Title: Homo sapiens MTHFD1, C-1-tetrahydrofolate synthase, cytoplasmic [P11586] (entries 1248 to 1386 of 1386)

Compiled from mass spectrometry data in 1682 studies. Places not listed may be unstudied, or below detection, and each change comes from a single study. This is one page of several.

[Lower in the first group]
lymphocyte-rich hepatocellular carcinoma vs adjacent normal tissue, in formalin-fixed paraffin-embedded liver tissue from patients with hepatocellular carcinoma: 2.2× (n=13)
hepatocellular carcinoma tumor vs adjacent non-tumorous liver, in immune cell-depleted cell pellets (tumor, hepatocyte and stromal cells) from liver tissue of patients with hepatocellular carcinoma: 2.3× (n=29)
severe alcohol-related hepatitis vs healthy liver, in RIPA-soluble protein fraction of human liver tissue: 4.5× (n=11)
alcohol-related cirrhosis vs healthy liver, in RIPA-soluble protein fraction of human liver tissue: 2× (n=11)
severe alcohol-related hepatitis vs healthy liver, in RIPA-insoluble protein fraction of human liver tissue: 3.9× (n=11)
severe alcohol-related hepatitis vs alcohol-related cirrhosis, in RIPA-insoluble protein fraction of human liver tissue: 1.8× (n=11)
10 nM R1881 vs ethanol vehicle, in human LNCaP cells grown in charcoal-stripped serum medium: 1.6× (n=3)
day 15 of differentiation vs day 0, wild type, in human LUHMES cells differentiated towards neurons in culture: 2.8× (n=3)
TGF-β1 (10 days) vs untreated, in human MCF10A cells: 1.4× (n=2)
palbociclib (7 days) vs DMSO, in serum-containing medium, in human MDA-MB-231 breast cancer cells: 1.4× (n=2)
doxycycline-induced EWSR1-FLI1 knockdown vs untreated, in human MHH-ES-1 Ewing sarcoma cells with doxycycline-inducible EWSR1-FLI1 shRNA: 1.6× (n=3)
differentiation time point 10 vs time point 1, in human iPSC-derived patterned motor neurons: 2.4× (n=2)
neural progenitor cells vs pluripotent stem cells, in neural progenitor cells differentiated from human induced pluripotent stem cells vs human induced pluripotent stem cells: 2.8× (n=6)
day 21 neural stem cells vs day 0 iPSCs, in 3D neural stem cell spheroids derived from human SBAD2 iPSCs by neural induction vs human SBAD2 induced pluripotent stem cells: 1.8× (n=5)
5 uM brequinar (24 h) vs DMSO, in human PaTu-8902 pancreatic cancer cells: 1.3× (n=3)
500 nM brequinar (7 days) vs DMSO, in human PaTu-8902 pancreatic cancer cells: 1.4× (n=3)
5 uM brequinar (7 days) vs DMSO, in human PaTu-8902 pancreatic cancer cells: 1.3× (n=3)
erythrocytes vs circulating reticulocytes, in human erythrocytes isolated from peripheral blood vs human circulating reticulocytes isolated from peripheral blood: 4.4× (n=4)
retinoic acid (7 days) vs vehicle, in human SH-SY5Y neuroblastoma cells: 1.5× (n=3)
differentiated vs undifferentiated, wild type, in human SH-SY5Y neuroblastoma cells: 2.2× (n=3)
retinoic acid in 10% FBS for 6 days vs undifferentiated, in human SH-SY5Y neuroblastoma cells: 2.1× (n=3)
retinoic acid then retinoic acid plus TPA in 10% FBS for 6 days vs undifferentiated, in human SH-SY5Y neuroblastoma cells: 2.1× (n=3)
retinoic acid in 3% FBS for 6 days vs undifferentiated, in human SH-SY5Y neuroblastoma cells: 1.7× (n=3)
retinoic acid then retinoic acid plus TPA in 3% FBS for 6 days vs undifferentiated, in human SH-SY5Y neuroblastoma cells: 1.7× (n=3)
FB23-2 (8 µM, 24 h) vs DMSO, in patient-derived SU-DIPGXIII diffuse midline glioma cells: 1.9× (n=3)
oxaliplatin vs untreated, both with scramble siRNA, in human SW620 colorectal cancer cells: 2.3× (n=3)
oxaliplatin vs untreated, both with OGT knockdown, in human SW620 colorectal cancer cells: 2.1× (n=3)
TNF plus cycloheximide (24 h) vs before treatment, in culture supernatant of human THP-1 cells: 3× (n=4)
PMA-differentiated M0 macrophages vs undifferentiated THP-1 monocytes, in PMA-differentiated human THP-1 macrophages vs human THP-1 cells: 1.7× (n=3)
BAP1 overexpression vs control, in human BTS11 blastocyst-derived trophoblast stem cells: 2.1× (n=3)
TA shRNA knockdown vs no knockdown, both with doxycycline for 9 days, in human WaGa Merkel cell carcinoma cells: 2.2× (n=3)
TA shRNA knockdown vs wild type (10 days), in human WaGa Merkel cell carcinoma cells: 2.2× (n=3)

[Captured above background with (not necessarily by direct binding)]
GST-Spike tail (1237-1273) pull-down vs GST alone, in glutathione-Sepharose pull-downs from human 293T cell lysate: 7.1× (n=3)
HA-SARS-CoV-2 ORF3 pull-down vs control pull-down, in anti-HA pull-downs from human A549 cells expressing HA-tagged viral proteins: 3.1× (n=4)
HA-SARS-CoV-2 NSP9 pull-down vs control pull-down, in anti-HA pull-downs from human A549 cells expressing HA-tagged viral proteins: 64× (n=4)
TCL1A antibody pull-down vs IgG isotype control, in immunoprecipitates from human chronic lymphocytic leukemia cells vs immunoprecipitates from human B-cell lysates: 3.5× (n=3)
Nsp1 pull-down vs control pull-down, in affinity purifications from human cells expressing SARS-CoV-2 Nsp1: 7× (n=3)
RP11-433J24.5 microprotein pull-down vs FLAG control, in anti-FLAG pull-downs from human cells expressing FLAG-tagged constructs: 2.4× (n=3)
NDUFA9 pull-down vs mitochondrial-targeted control, empty vector, DMSO, in streptavidin pull-downs of mitochondrial fractions from human cultured cells expressing TurboID (BF) fusions: 2.6× (n=3)
ATP5A pull-down vs mitochondrial-targeted control, empty vector, DMSO, in streptavidin pull-downs of mitochondrial fractions from human cultured cells expressing TurboID (BF) fusions: 2.1× (n=3)
BirA*-METTL16 (N-terminal) pull-down vs NLS-BirA*, in streptavidin BioID pull-downs from human HEK293 T-REx Flp-In cells: quantified only in METTL16 N-term (n=3)
IQGAP3 promoter region 1 DNA pull-down vs control pull-down, in biotinylated DNA pull-downs from nuclear extracts of human glioblastoma stem cells: 5.5× (n=2)
BioID2-CLUH vs GFP-BioID2, in streptavidin pull-downs of biotinylated proteins from human HCT116 cells: 2.7× (n=3)
G73,74A FUBI-eS30-StHA pull-down vs HASt-GFP pull-down, in StrepTactin pull-downs from human HEK293 Flp-In T-REx cells: quantified only in G73,74A mutant (n=3)
10 µM P4:30 probe vs DMSO without probe, in streptavidin pull-downs of probe-labeled proteins from HEK293 cell lysate: 6.4× (n=4, technical repeats)
FLAG-SCRIB pull-down vs control pull-down, in anti-FLAG pull-downs from human HEK293T cells: 5.1× (n=9)
HA-ACKR3 pull-down vs empty plasmid mock pull-down, in anti-HA pull-downs from human HEK293T cells transiently transfected with plasmid: 5.4× (n=3)
GFP-TDIF short pull-down vs GFP alone, in GFP-Trap pull-downs from human HEK293T cells transfected with GFP: 5.7× (n=3)
anti-FLAG pull-down of 3xFLAG-RIPK2 vs IgG control pull-down, in immunoprecipitates from RIPK2-knockout human HEK293T cells transfected with RIPK2 constructs: 7.8× (n=4)
anti-FLAG pull-down of cytoplasmic (NES) 3xFLAG-RIPK2 vs IgG control pull-down, in immunoprecipitates from RIPK2-knockout human HEK293T cells transfected with RIPK2 constructs: 8.4× (n=4)
StrepII-GIGYF2 pull-down vs mock transfection beads, in StrepII pull-downs from human HEK293T cells: 3.7× (n=3)
StrepII-GIGYF2 pull-down with RNase A vs mock transfection beads, in StrepII pull-downs from human HEK293T cells: 5.3× (n=3)
StrepII-GIGYF2 pull-down from spliceostatin A-treated cells vs mock transfection beads, in StrepII pull-downs from human HEK293T cells: 4.2× (n=3)
FLAG-YARS1 pull-down vs FLAG tag alone, in anti-FLAG pull-downs from human HEK293T cells transfected with FLAG-tagged YARS1 vs anti-FLAG pull-downs from human HEK293T cells transfected with FLAG tag only: quantified only in FLAG-YARS1 (n=3)
anti-GFP vs anti-IgG pull-down, cells expressing mRFP-Q74 and GFP, in immunoprecipitates from human HEK293T cells: quantified only in anti-GFP, Q74+GFP (n=3)
anti-GFP vs anti-IgG pull-down, cells expressing mRFP-Q74 and GFP-SPP, in immunoprecipitates from human HEK293T cells: quantified only in anti-GFP, Q74+SPP (n=3)
FLAG-TRAF7 WD40 pull-down vs empty FLAG vector, with Tri1 1-128-Strep co-expressed, in anti-FLAG pull-downs from human HEK293T cells co-expressing Tri1 residues 1-128-Strep: 18× (n=3)
AIFM1-HA pull-down vs mock, in anti-HA pull-downs from human HEK293T AIFM1 knockout cells: 2× (n=4)
MCP-BEL1-VP16x2 pull-down vs unfused MCP pull-down, in anti-FLAG pull-downs from human HEK293T cells expressing dCas9 and a CXCR4-targeting gRNA: quantified only in BEL1-VP16x2 (n=4)
MCP-VP16x2-BEL1 pull-down vs unfused MCP pull-down, in anti-FLAG pull-downs from human HEK293T cells expressing dCas9 and a CXCR4-targeting gRNA: quantified only in VP16x2-BEL1 (n=4)
BBS4-GFP pull-down vs GFP alone, in anti-GFP pull-downs from human HEK293T cells transfected with GFP constructs: 2.8× (n=4)
BBS6-GFP pull-down vs GFP alone, in anti-GFP pull-downs from human HEK293T cells transfected with GFP constructs: 3.7× (n=4)
NUDT5-3xFlag pull-down vs untagged control pull-down, in anti-FLAG pull-downs from human HEK293T cells: 2.4× (n=3, technical repeats)
PRICKLE2 miniTurboID vs miniTurboID alone, in streptavidin pull-downs of biotinylated proteins from human HEK293 T-REx cells expressing miniTurboID-V5: 3.4× (n=5)
STAT1-TurboID vs TurboID-GFP, no IFN-α2, in streptavidin pull-downs of biotinylated proteins from human MRC-5/hTERT lung fibroblasts expressing TurboID fusions: 2.4× (n=3)
STAT1-TurboID vs TurboID-GFP, both with IFN-α2 for 20 min, in streptavidin pull-downs of biotinylated proteins from human MRC-5/hTERT lung fibroblasts expressing TurboID fusions: 2.1× (n=3)
HA-NPHP4 wild-type pull-down vs HA-GFP alone, in anti-HA pull-downs from human SK-N-BE2 neuroblastoma cells expressing HA-tagged proteins: 3.3× (n=4)
HA-NPHP4 S862N pull-down vs HA-GFP alone, in anti-HA pull-downs from human SK-N-BE2 neuroblastoma cells expressing HA-tagged proteins: 3.2× (n=4)
NS4B BioID vs negative control, in BioID proximity-labelled proteins from human T-REx HEK293 cells: 5.6× (n=4)
YFP-PML pull-down vs wild-type control pull-down, both untreated, in anti-GFP nanobody pull-downs from nuclear extracts of human U2OS cells: 2.8× (n=4)
YFP-PML pull-down vs wild-type control pull-down, both treated with 1 uM arsenic for 2 h, in anti-GFP nanobody pull-downs from nuclear extracts of human U2OS cells: 2.5× (n=4)
GFP-VPS4a pull-down vs GFP control pull-down, in anti-GFP pull-downs from human U2OS cells: 2.8× (n=3)

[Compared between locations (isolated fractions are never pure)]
embryonal carcinoma cells vs foreskin fibroblasts, in Homo sapiens: 1.6× higher (n=3)
primary adipocytes vs stromal vascular fraction, in Homo sapiens: 6.6× higher (n=7)
anion exchange early peak vs protein extract, in guanidine-HCl extracts of thoracic aortic aneurysm tissue from patients: 2.2× lower (n=3)
density fraction 4 (endo-lysosomal-enriched EVs) vs fraction 1 (plasma membrane-enriched EVs), in extracellular vesicles isolated by density gradient from postmortem brain tissue of individuals with Alzheimer's disease: 1.7× higher (n=8)
density fraction 8 vs fraction 1, in extracellular vesicles isolated by density gradient from postmortem brain tissue of individuals with Alzheimer's disease: 2.2× higher (n=5)
nucleus vs cytosol, resting cells, in Homo sapiens CD4+ T cells: 3.4× lower (n=3)
membrane/organelle fraction vs cytosol, resting cells, in Homo sapiens CD4+ T cells: 2.9× lower (n=3)
CD8+ T cells vs B cells, in Homo sapiens: 2.4× lower (n=4)
isolated cerebral vessels vs bulk cortical tissue, in cortical brain tissue of healthy adult humans: 3.4× lower (n=4)
cortical plate vs ventricular zone, in microdissected layers of human developing neocortex: 2× lower (n=4, technical repeats)
nucleus vs cytoplasm in mock-infected cells, in Homo sapiens cultured cells: 5.9× lower (n=4)
supermeres vs extracellular vesicle pellet, 2D culture, in conditioned medium of human DiFi colorectal cancer cells: 5.2× lower (n=3)
exomeres vs extracellular vesicle pellet, 3D culture, in conditioned medium of human DiFi colorectal cancer cells: 4.3× lower (n=3)
supermeres vs extracellular vesicle pellet, 3D culture, in conditioned medium of human DiFi colorectal cancer cells: 28× lower (n=3)
embryonic stem cells vs foreskin fibroblasts, in Homo sapiens: 2.9× higher (n=3)
FOXJ1-positive vs FOXJ1-negative epithelium, in laser-microdissected epithelial cells from human fallopian tube lesions and high-grade serous carcinoma: 1.8× lower (n=25)
fibroblasts vs embryonic stem cells, in Homo sapiens: 1.6× lower (n=3)
fibroblastic foci vs IPF alveoli, in laser-capture microdissected formalin-fixed lung tissue from humans: 2.2× higher (n=12)
foreskin fibroblasts vs H9 embryonic stem cells, in Homo sapiens: 1.4× lower (n=3)
foreskin fibroblasts vs HS980 embryonic stem cells, in Homo sapiens: 1.5× lower (n=3)
nuclear vs cytoplasmic fraction, mock-infected, in Homo sapiens foreskin fibroblasts: 6.8× lower (n=3)
HBMEC/ciB vs hCMEC/D3 plasma membrane, in Homo sapiens plasma membrane: 1.6× lower (n=3)
nuclear fraction vs cytoplasmic fraction, in Homo sapiens HEK293F cells: 11× lower (n=4)
microsomes vs cell lysate, in human HEK293T cells expressing cleavable epitope-tagged REEP5: 1.4× lower (n=3)
microsomes vs cell lysate, in human HEK293T cells expressing cleavable epitope-tagged SEC61b: 1.4× lower (n=3)
hepatic stellate cells vs hepatocytes, in Homo sapiens: 14× lower (n=3)
Huh-7 Lunet hepatoma cells vs HEK293 cells, in Homo sapiens: 2.7× lower (n=4)
HUVECs vs iPSCs, in Homo sapiens: 1.7× lower (n=3)
KURAMOCHI vs CAOV3 cells, in Homo sapiens: 2.3× lower (n=6)
liver sinusoidal endothelial cells vs hepatocytes, in Homo sapiens: 7.7× lower (n=3)
MCF-7 vs HEK293 cells, in Homo sapiens: 1.7× higher (n=3)
MoVes vs small EVs, in extracellular vesicles from human MDA-MB-231 breast cancer cells: 2× lower (n=3)
monocytes vs CD8+ T cells, in Homo sapiens: 2.9× higher (n=4)
extracellular vesicle fraction vs soluble factor fraction, in serum-free conditioned medium of human MRC5 lung fibroblasts: 6.9× higher (n=5)
nucleus vs whole cell input, in human neural stem cells: 3.3× lower (n=4)
nucleus vs cytosol, in human neural stem cells: 4.2× lower (n=4)
hSYN1::dTomato+ neurons vs SOX2::EGFP+ progenitors at day 40, in Homo sapiens: 1.9× lower (n=3)
hSYN1::dTomato+ neurons vs SOX2::EGFP+ progenitors at day 60, in Homo sapiens: 1.6× lower (n=3)
hSYN1::dTomato+ neurons vs SOX2::EGFP+ progenitors at day 90, in Homo sapiens: 1.6× lower (n=3)
hSYN1::dTomato+ neurons vs SOX2::EGFP+ progenitors at day 120, in Homo sapiens: 1.6× lower (n=3)
islets vs exocrine tissue, non-pregnant, in Homo sapiens: 2.2× lower (n=6)
PC3 vs 22RV1 cells, both vehicle controls in full medium, in Homo sapiens: 3.7× higher (n=2)
regulatory T cells vs conventional CD4+ T cells, in Homo sapiens: 1.6× higher (n=3)
SCC-25 cells vs HSC-6 cells, in Homo sapiens: 1.9× lower (n=3)
small extracellular vesicles vs cell lysate, in human SW480 colorectal cancer cells: 1.8× lower (n=3)
small extracellular vesicles vs cell lysate, in human SW620 colorectal cancer cells: 1.7× lower (n=3)
extruded nanovesicles vs whole cell lysate, in Homo sapiens trophectoderm stem cells: 3.1× lower (n=5)
whole adipose tissue vs stromal vascular fraction, in Homo sapiens: 4.1× higher (n=7)
purified myelin vs white matter homogenate, in Homo sapiens white matter: 5× higher (n=2)

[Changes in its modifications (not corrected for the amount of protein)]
K28 acetylation (P11586): HDAC3 knockout with catalytically inactive HDAC3 vs wild type, in human HAP1 cells: 1.5× lower (n=3)
K333 acetylation (P11586): HDAC3 knockout with catalytically inactive HDAC3 vs wild type, in human HAP1 cells: 1.5× lower (n=3)
K364 acetylation (P11586): HDAC3 knockout with catalytically inactive HDAC3 vs wild type, in human HAP1 cells: 1.6× lower (n=3)
K370 acetylation (P11586): HDAC3 knockout with catalytically inactive HDAC3 vs wild type, in human HAP1 cells: 1.3× lower (n=3)
K553 acetylation (P11586): HDAC3 knockout with catalytically inactive HDAC3 vs wild type, in human HAP1 cells: 1.3× lower (n=3)
K588 ubiquitylation (GlyGly on lysine) (P11586): atrial fibrillation vs sinus rhythm, in left atrial appendage tissue of patients undergoing cardiac valve surgery: 1.7× lower (n=3)
K66 acetylation (P11586): HDAC3 knockout with catalytically inactive HDAC3 vs wild type, in human HAP1 cells: 1.3× lower (n=3)
K684 acetylation (P11586): HDAC3 knockout with catalytically inactive HDAC3 vs wild type, in human HAP1 cells: 1.3× lower (n=3)
K705 acetylation (P11586): HDAC3 knockout with catalytically inactive HDAC3 vs wild type, in human HAP1 cells: 1.4× lower (n=3)
K784 acetylation (P11586): HDAC3 knockout with catalytically inactive HDAC3 vs wild type, in human HAP1 cells: 1.3× lower (n=3)
K819 acetylation (P11586): HDAC3 knockout with catalytically inactive HDAC3 vs wild type, in human HAP1 cells: 1.6× lower (n=3)
K825 acetylation (P11586): HDAC3 knockout with catalytically inactive HDAC3 vs wild type, in human HAP1 cells: 1.4× lower (n=3)
K848 acetylation (P11586): HDAC3 knockout with catalytically inactive HDAC3 vs wild type, in human HAP1 cells: 1.3× lower (n=3)
K866 acetylation (P11586): HDAC3 knockout with catalytically inactive HDAC3 vs wild type, in human HAP1 cells: 1.4× lower (n=3)
S490 phosphorylation (P11586): glucagon vs vehicle, in human hepatocellular carcinoma cells, phosphopeptide-enriched: quantified only in glucagon (n=4)
S490 phosphorylation (P11586): USP7 inhibitor (2 h) vs untreated, in human retinal pigment epithelial cells: 2.2× higher (n=3)
S490 phosphorylation (P11586): USP7 inhibitor (4 h) vs untreated, in human retinal pigment epithelial cells: 4.8× higher (n=2)
S490 phosphorylation (P11586): okadaic acid vs untreated, in human retinal pigment epithelial cells: 1.5× higher (n=3)